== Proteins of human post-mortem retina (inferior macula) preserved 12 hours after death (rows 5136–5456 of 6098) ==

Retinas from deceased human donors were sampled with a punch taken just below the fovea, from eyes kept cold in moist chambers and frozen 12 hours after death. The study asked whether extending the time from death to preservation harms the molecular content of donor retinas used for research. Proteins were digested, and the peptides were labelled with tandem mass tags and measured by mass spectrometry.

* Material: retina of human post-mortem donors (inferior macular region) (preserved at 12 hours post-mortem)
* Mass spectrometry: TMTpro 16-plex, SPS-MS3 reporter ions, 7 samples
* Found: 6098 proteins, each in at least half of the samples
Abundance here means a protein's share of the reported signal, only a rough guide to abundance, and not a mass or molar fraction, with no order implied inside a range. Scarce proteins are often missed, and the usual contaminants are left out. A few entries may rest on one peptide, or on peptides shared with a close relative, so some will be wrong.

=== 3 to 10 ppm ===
* Tyrosine-protein kinase ABL2 (ABL2)
* Actin-related protein 3B (ACTR3B)
* Actin-related protein 6 (ACTR6)
* Disintegrin and metalloproteinase domain-containing protein 22 (ADAM22)
* Adhesion G-protein coupled receptor V1 (ADGRV1)
* Aftiphilin (AFTPH)
* Serine/threonine-protein phosphatase 6 regulatory ankyrin repeat subunit B (ANKRD44)
* AP-4 complex subunit beta-1 (AP4B1)
* Amyloid beta precursor like protein 1 (APLP1)
* Rho GTPase-activating protein 17 (ARHGAP17)
* Rho guanine nucleotide exchange factor 16 (ARHGEF16)
* Rho guanine nucleotide exchange factor 2 (ARHGEF2)
* Rho guanine nucleotide exchange factor 9 (ARHGEF9)
* Armadillo-like helical domain-containing protein 3 (ARMH3)
* Astrotactin-2 (ASTN2)
* Cyclic AMP-dependent transcription factor ATF-1 (ATF1)
* Autophagy-related protein 101 (ATG101)
* HMG box transcription factor BBX (BBX)
* BRCA2 and CDKN1A-interacting protein (BCCIP)
* BCL2/adenovirus E1B 19 kDa protein-interacting protein 3 (BNIP3)
* Transcription factor IIIB 90 kDa subunit (BRF1)
* Bystin (BYSL)
* Cocaine- and amphetamine-regulated transcript protein (CARTPT)
* Coiled-coil domain-containing protein 85C (CCDC85C)
* Cyclin-L1 (CCNL1)
* CD276 antigen (CD276)
* Cadherin-7 (CDH7)
* Cyclin-dependent kinase 3 (CDK3)
* Centrosomal protein of 135 kDa (CEP135)
* Centrosomal protein of 170 kDa protein B (CEP170B)
* Charged multivesicular body protein 7 (CHMP7)
* CLK4-associating serine/arginine rich protein (CLASRP)
* Calsyntenin-3 (CLSTN3)
* COMM domain-containing protein 2 (COMMD2)
* COMM domain-containing protein 3 (COMMD3)
* COMM domain-containing protein 7 (COMMD7)
* (X98614) cytokeratin (CONT_164)
* Ubiquinone biosynthesis protein COQ9, mitochondrial (COQ9)
* Cytochrome c oxidase assembly protein COX11, mitochondrial (COX11)
* Palmitoyl thioesterase CPT1C (CPT1C)
* Cullin-9 (CUL9)
* Cytochrome P450 4V2 (CYP4V2)
* DENN domain-containing protein 10 (DENND10)
* Delta and Notch-like epidermal growth factor-related receptor (DNER)
* Deoxynucleotidyltransferase terminal-interacting protein 1 (DNTTIP1)
* Dolichyldiphosphatase 1 (DOLPP1)
* Protein C-mannosyl-transferase DPY19L3 (DPY19L3)
* tRNA-dihydrouridine(20) synthase [NAD(P)+]-like (DUS2)
* Segment polarity protein dishevelled homolog DVL-2 (DVL2)
* EH domain-binding protein 1 (EHBP1)
* ELMO domain-containing protein 1 (ELMOD1)
* Very long chain fatty acid elongase 4 (ELOVL4)
* Elongator complex protein 5 (ELP5)
* ER membrane protein complex subunit 10 (EMC10)
* General transcription and DNA repair factor IIH helicase/translocase subunit XPB (ERCC3)
* Splicing factor ESS-2 homolog (ESS2)
* Fatty acid desaturase 3 (FADS3)
* Protein FAM124A (FAM124A)
* Protein FAM161A (FAM161A)
* Protein FAM210B, mitochondrial (FAM210B)
* F-box/LRR-repeat protein 16 (FBXL16)
* Ferredoxin-2, mitochondrial (FDX2)
* Fermitin family homolog 3 (FERMT3)
* Glutamate carboxypeptidase 2 (FOLH1)
* FAD-dependent oxidoreductase domain-containing protein 1 (FOXRED1)
* Tissue alpha-L-fucosidase (FUCA1)
* GTP cyclohydrolase 1 feedback regulatory protein (GCHFR)
* Gamma-glutamylaminecyclotransferase (GGACT)
* Gap junction alpha-1 protein (GJA1)
* Glycerophosphocholine phosphodiesterase GPCPD1 (GPCPD1)
* G-protein coupled receptor-associated sorting protein 2 (GPRASP2)
* Growth factor receptor-bound protein 10 (GRB10)
* Glutamate-rich WD repeat-containing protein 1 (GRWD1)
* Gasdermin-A (GSDMA)
* General transcription factor IIH subunit 4 (GTF2H4)
* Translation factor GUF1, mitochondrial (GUF1)
* Glucoside xylosyltransferase 1 (GXYLT1)
* HEAT repeat-containing protein 3 (HEATR3)
* HEAT repeat-containing protein 5A (HEATR5A)
* Protein HGH1 homolog (HGH1)
* Protein-cysteine N-palmitoyltransferase HHAT (HHAT)
* Protein HIRA (HIRA)
* BLOC-2 complex member HPS5 (HPS5)
* Intraflagellar transport protein 22 homolog (IFT22)
* Intraflagellar transport protein 57 homolog (IFT57)
* Immunoglobulin heavy variable 3-66 (IGHV3-66)
* Immunoglobulin kappa variable 3D-20 (IGKV3D-20)
* Integrator complex subunit 14 (INTS14)
* Integrator complex subunit 2 (INTS2)
* Junction-mediating and -regulatory protein (JMY)
* Jupiter microtubule associated homolog 1 (JPT1)
* Kazrin (KAZN)
* Kelch repeat and BTB domain-containing protein 2 (KBTBD2)
* Voltage-gated potassium channel subunit beta-1 (KCNAB1)
* ER lumen protein-retaining receptor 1 (KDELR1)
* Kelch-like protein 29 (KLHL29)
* LBH domain-containing protein 1 (LBHD1)
* Lebercilin (LCA5)
* Probable D-lactate dehydrogenase, mitochondrial (LDHD)
* Leucine-rich repeat LGI family member 4 (LGI4)
* LIM domain kinase 2 (LIMK2)
* G-protein coupled receptor-associated protein LMBRD2 (LMBRD2)
* Leucine-rich repeat-containing protein 49 (LRRC49)
* Volume-regulated anion channel subunit LRRC8D (LRRC8D)
* Leucine-rich repeat flightless-interacting protein 1 (LRRFIP1)
* Leucine zipper putative tumor suppressor 2 (LZTS2)
* Mucosa-associated lymphoid tissue lymphoma translocation protein 1 (MALT1)
* Muscleblind-like protein 2 (MBNL2)
* Mediator of RNA polymerase II transcription subunit 23 (MED23)
* Mediator of RNA polymerase II transcription subunit 4 (MED4)
* 7SK snRNA methylphosphate capping enzyme (MEPCE)
* 12S rRNA N(4)-cytidine methyltransferase METTL15 (METTL15)
* Mitochondrial dynamics protein MIEF1 (MIEF1)
* Molybdenum cofactor biosynthesis protein 1 (MOCS1)
* Mortality factor 4-like protein 2 (MORF4L2)
* Large ribosomal subunit protein uL16m (MRPL16)
* Large ribosomal subunit protein bL28m (MRPL28)
* Small ribosomal subunit protein uS14m (MRPS14)
* Male-specific lethal 1 homolog (MSL1)
* Metallothionein-2 (MT2A)
* Phosphatidylinositol-3,5-bisphosphate 3-phosphatase MTMR14 (MTMR14)
* Phosphatidylinositol-3,5-bisphosphate 3-phosphatase MTMR6 (MTMR6)
* Protein MTSS 1 (MTSS1)
* Diphosphomevalonate decarboxylase (MVD)
* Mitotic-spindle organizing protein 2B (MZT2B)
* Nibrin (NBN)
* Nuclear receptor coactivator 7 (NCOA7)
* Neurogenic differentiation factor 1 (NEUROD1)
* Nuclear factor 1 A-type (NFIA)
* NF-kappa-B-repressing factor (NKRF)
* Neuroligin-1 (NLGN1)
* Neuroligin-4, X-linked (NLGN4X)
* Neurexin-1 (NRXN1)
* Kinetochore-associated protein NSL1 homolog (NSL1)
* Non-structural maintenance of chromosomes element 3 homolog (NSMCE3)
* Diphosphoinositol polyphosphate phosphohydrolase NUDT4B (NUDT4B)
* Protein mono-ADP-ribosyltransferase PARP10 (PARP10)
* Calmodulin regulator protein PCP4 (PCP4)
* 3',5'-cyclic-AMP phosphodiesterase 4D (PDE4D)
* PDZ and LIM domain protein 7 (PDLIM7)
* PDZ domain-containing protein 2 (PDZD2)
* 6-phosphofructo-2-kinase/fructose-2,6-bisphosphatase 4 (PFKFB4)
* GPI-N-acetylgalactosamine transferase PGAP4 (PGAP4)
* Histone lysine demethylase PHF8 (PHF8)
* GPI-anchor transamidase component PIGT (PIGT)
* Phosphatidylinositol 4,5-bisphosphate 3-kinase catalytic subunit beta isoform (PIK3CB)
* Phosphatidylinositol 3-kinase regulatory subunit beta (PIK3R2)
* Type 2 phosphatidylinositol 4,5-bisphosphate 4-phosphatase (PIP4P2)
* Plakophilin-2 (PKP2)
* Pleckstrin homology domain-containing family M member 3 (PLEKHM3)
* Protein POF1B (POF1B)
* DNA-directed RNA polymerase II subunit GRINL1A (POLR2M)
* Protein O-mannosyl-transferase 2 (POMT2)
* Serine/threonine-protein phosphatase with EF-hands 2 (PPEF2)
* Liprin-beta-1 (PPFIBP1)
* Serine/threonine-protein phosphatase 4 regulatory subunit 1 (PPP4R1)
* Protein kinase C zeta type (PRKCZ)
* Proteasome assembly chaperone 1 (PSMG1)
* Proteasome assembly chaperone 4 (PSMG4)
* Tyrosine-protein phosphatase non-receptor type 12 (PTPN12)
* Pumilio homolog 1 (PUM1)
* Periodic tryptophan protein 1 homolog (PWP1)
* Ras-associating and dilute domain-containing protein (RADIL)
* RAS guanyl-releasing protein 1 (RASGRP1)
* RNA-binding protein 4B (RBM4B)
* Protein RD3 (RD3)
* MHC class II regulatory factor RFX1 (RFX1)
* Regulator of G-protein signaling 20 (RGS20)
* 2-5A-dependent ribonuclease (RNASEL)
* RING finger protein 214 (RNF214)
* RNA polymerase II-associated protein 1 (RPAP1)
* Ribonucleoside-diphosphate reductase large subunit (RRM1)
* Reticulon-2 (RTN2)
* NAD(P)H oxidoreductase RTN4IP1, mitochondrial (RTN4IP1)
* Protein S100-A4 (S100A4)
* Sodium channel regulatory subunit beta-3 (SCN3B)
* Protein SCO2 homolog, mitochondrial (SCO2)
* Selenocysteine insertion sequence-binding protein 2 (SECISBP2)
* Sentrin-specific protease 3 (SENP3)
* Natural resistance-associated macrophage protein 2 (SLC11A2)
* Solute carrier family 22 member 17 (SLC22A17)
* Solute carrier family 22 member 23 (SLC22A23)
* Long-chain fatty acid transport protein 2 (SLC27A2)
* Solute carrier family 35 member B1 (SLC35B1)
* Sodium/hydrogen exchanger 1 (SLC9A1)
* SWI/SNF-related matrix-associated actin-dependent regulator of chromatin subfamily A containing DEAD/H box 1 (SMARCAD1)
* Nonsense-mediated mRNA decay factor SMG9 (SMG9)
* Sorting nexin-30 (SNX30)
* Spermatogenesis-associated protein 31D3 (SPATA31D3)
* Spatacsin (SPG11)
* Sphingosine kinase 1 (SPHK1)
* Serine palmitoyltransferase 1 (SPTLC1)
* Signal transducer and activator of transcription 6 (STAT6)
* Syntaxin-6 (STX6)
* Sulfotransferase 4A1 (SULT4A1)
* Transcription initiation factor TFIID subunit 4 (TAF4)
* Transcription initiation factor TFIID subunit 5 (TAF5)
* Transcription initiation factor TFIID subunit 6 (TAF6)
* Serine/threonine-protein kinase TAO1 (TAOK1)
* Antigen peptide transporter 1 (TAP1)
* Protein TASOR (TASOR)
* Ribosome quality control complex subunit TCF25 (TCF25)
* T-complex protein 11-like protein 1 (TCP11L1)
* Tigger transposable element-derived protein 4 (TIGD4)
* TLE family member 5 (TLE5)
* Serine/threonine-protein kinase tousled-like 1 (TLK1)
* Transmembrane protein 120A (TMEM120A)
* Transmembrane protein 168 (TMEM168)
* Transmembrane protein 221 (TMEM221)
* Transmembrane protein 53 (TMEM53)
* Apoptosis-stimulating of p53 protein 2 (TP53BP2)
* Tetraspanin-14 (TSPAN14)
* Tetratricopeptide repeat protein 38 (TTC38)
* Tetratricopeptide repeat protein 9A (TTC9)
* Gamma-taxilin (TXLNG)
* Uveal autoantigen with coiled-coil domains and ankyrin repeats (UACA)
* Ubiquitin-conjugating enzyme E2 A (UBE2A)
* Uridine-cytidine kinase 1 (UCK1)
* Beta-ureidopropionase (UPB1)
* Ubiquitin carboxyl-terminal hydrolase 22 (USP22)
* Vascular endothelial zinc finger 1 (VEZF1)
* Vacuolar protein sorting-associated protein 72 homolog (VPS72)
* WD repeat, SAM and U-box domain-containing protein 1 (WDSUB1)
* Protein YIPF4 (YIPF4)
* YTH domain-containing family protein 1 (YTHDF1)
* Zinc finger and BTB domain-containing protein 7A (ZBTB7A)
* Zinc finger CCCH domain-containing protein 7A (ZC3H7A)
* Zinc finger CCCH domain-containing protein 7B (ZC3H7B)
* Lateral signaling target protein 2 homolog (ZFYVE28)
* Zinc finger protein 143 (ZNF143)
* Zinc finger protein 318 (ZNF318)
* Zinc finger protein 512B (ZNF512B)

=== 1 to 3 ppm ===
* Protein ABHD13 (ABHD13)
* Long-chain-fatty-acid--CoA ligase 5 (ACSL5)
* Manganese-dependent ADP-ribose/CDP-alcohol diphosphatase (ADPRM)
* Ankyrin repeat and LEM domain-containing protein 2 (ANKLE2)
* Arginase-1 (ARG1)
* Rho GTPase-activating protein 33 (ARHGAP33)
* Breast cancer metastasis-suppressor 1-like protein (BRMS1L)
* Peregrin (BRPF1)
* Bromodomain and WD repeat-containing protein 1 (BRWD1)
* BSD domain-containing protein 1 (BSDC1)
* Butyrophilin subfamily 3 member A3 (BTN3A3)
* Complement C5 (C5)
* UPF0489 protein C5orf22 (C5orf22)
* Cyclin-dependent kinase 13 (CDK13)
* Ceramide transfer protein (CERT1)
* Charged multivesicular body protein 4a (CHMP4A)
* Bis(monoacylglycero)phosphate synthase CLN5 (CLN5)
* Cytochrome c oxidase assembly factor 1 homolog (COA1)
* Collagen alpha-5(IV) chain (COL4A5)
* DENN domain-containing protein 5B (DENND5B)
* Decreased expression in renal and prostate cancer protein (DERPC)
* DNA fragmentation factor subunit beta (DFFB)
* Dysbindin (DTNBP1)
* Dymeclin (DYM)
* Autotaxin (ENPP2)
* Ephrin type-A receptor 4 (EPHA4)
* IgGFc-binding protein (FCGBP)
* Gamma-aminobutyric acid receptor subunit beta-3 (GABRB3)
* GRIP and coiled-coil domain-containing protein 1 (GCC1)
* Glutathione hydrolase 1 proenzyme (GGT1)
* GRAM domain-containing protein 2B (GRAMD2B)
* HLA class I histocompatibility antigen, C alpha chain (HLA-C)
* HCLS1-binding protein 3 (HS1BP3)
* Intraflagellar transport protein 80 homolog (IFT80)
* Integrator complex subunit 13 (INTS13)
* IQ calmodulin-binding motif-containing protein 1 (IQCB1)
* E3 ubiquitin-protein ligase Jade-2 (JADE2)
* Histone acetyltransferase KAT8 (KAT8)
* Potassium voltage-gated channel subfamily A member 5 (KCNA5)
* Ketohexokinase (KHK)
* Putative monooxygenase p33MONOX (KIAA1191)
* Kelch-like protein 3 (KLHL3)
* U6 snRNA-associated Sm-like protein LSm1 (LSM1)
* Complex III assembly factor LYRM7 (LYRM7)
* Dual specificity mitogen-activated protein kinase kinase 5 (MAP2K5)
* Mitogen-activated protein kinase 10 (MAPK10)
* Germinal-center associated nuclear protein (MCM3AP)
* Homeobox protein Meis1 (MEIS1)
* Ribosome-recycling factor, mitochondrial (MRRF)
* N-alpha-acetyltransferase 20 (NAA20)
* E3 ubiquitin-protein ligase NEURL1 (NEURL1)
* Nuclear factor NF-kappa-B p105 subunit (NFKB1)
* Na(+)/H(+) exchange regulatory cofactor NHE-RF2 (NHERF2)
* Neuroligin-3 (NLGN3)
* Dual specificity calcium/calmodulin-dependent 3',5'-cyclic nucleotide phosphodiesterase 1C (PDE1C)
* Plexin-A1 (PLXNA1)
* Paraneoplastic antigen Ma1 (PNMA1)
* DNA polymerase iota (POLI)
* Inositol hexakisphosphate and diphosphoinositol-pentakisphosphate kinase 2 (PPIP5K2)
* Periplakin (PPL)
* PSME3-interacting protein (PSME3IP1)
* Peptidyl-tRNA hydrolase (PTRH1)
* Pseudouridylate synthase 1 homolog (PUS1)
* Putative RNA-binding protein 15B (RBM15B)
* RNA-binding protein 5 (RBM5)
* RNA-binding protein 6 (RBM6)
* RCC1 and BTB domain-containing protein 1 (RCBTB1)
* RWD domain-containing protein 4 (RWDD4)
* Sodium-coupled neutral amino acid symporter 2 (SLC38A2)
* Choline transporter-like protein 1 (SLC44A1)
* Sodium/hydrogen exchanger 7 (SLC9A7)
* Son of sevenless homolog 1 (SOS1)
* Ankyrin repeat domain-containing protein SOWAHC (SOWAHC)
* Spindlin interactor and repressor of chromatin-binding protein (SPINDOC)
* Syntaxin-binding protein 6 (STXBP6)
* SUN domain-containing ossification factor (SUCO)
* TRPM8 channel-associated factor 1 (TCAF1)
* Transcription elongation factor, mitochondrial (TEFM)
* Terminal nucleotidyltransferase 4B (TENT4B)
* Transforming growth factor-beta-induced protein ig-h3 (TGFBI)
* Tumor necrosis factor alpha-induced protein 3 (TNFAIP3)
* tRNA (guanine(27)-N(2))-dimethyltransferase (TRMT1L)
* Ubiquitin carboxyl-terminal hydrolase 35 (USP35)
* Very low-density lipoprotein receptor (VLDLR)
* WD repeat-containing protein 3 (WDR3)
* WW domain-containing oxidoreductase (WWOX)
* Zinc finger and BTB domain-containing protein 14 (ZBTB14)
* Zinc finger CCHC domain-containing protein 8 (ZCCHC8)
* Protrudin (ZFYVE27)